== dynA, Dynamin-like protein A in Bacillus subtilis [P54159] ==

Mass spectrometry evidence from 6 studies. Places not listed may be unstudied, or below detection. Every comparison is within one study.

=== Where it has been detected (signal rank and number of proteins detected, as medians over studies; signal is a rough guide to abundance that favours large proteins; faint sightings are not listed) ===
* pellicle biofilm | no. 520 of 2500 (1 study)
* cultured cells | no. 880 of 1700 (5 studies, 640 to 1400)

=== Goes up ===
* 3% ethanol (60 min) vs untreated — Bacillus subtilis PY79 wild-type cells — 1.7x (n=3)
* 3% ethanol (60 min) vs untreated, in stressosome deletion strain — Bacillus subtilis PY79 cells with clean deletion of rsbRA-rsbS and all other stressosome components — 1.6x (n=3)

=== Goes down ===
* ymcA deletion vs wild type, late exponential phase — Bacillus subtilis 168 cells grown in LB — 1.7x (n=4)
* 32 h vs 8 h of biofilm growth — pellicle biofilm of Bacillus subtilis NCIB 3610 — 2.4x (n=3)